Drosophila melanogaster ppan – Protein Peter pan

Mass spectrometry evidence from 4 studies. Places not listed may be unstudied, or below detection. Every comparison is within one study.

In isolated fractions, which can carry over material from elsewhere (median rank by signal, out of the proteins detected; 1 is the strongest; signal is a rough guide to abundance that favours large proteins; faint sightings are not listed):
• Kc167 cells, nucleus [#720 of 3600 (1 study)]
• embryo, nucleus [#740 of 3600 (1 study)]

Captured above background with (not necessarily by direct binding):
• anti-FLAG pull-downs from Drosophila melanogaster ovaries; H2A.Z-FlagHA pull-down vs control pull-down: quantified only in H2A.Z bait (n=3)
• oligo-dT polyA+ RNA pull-downs from Drosophila S2 cells; formaldehyde crosslinked vs non-crosslinked: 5.1-fold (n=3)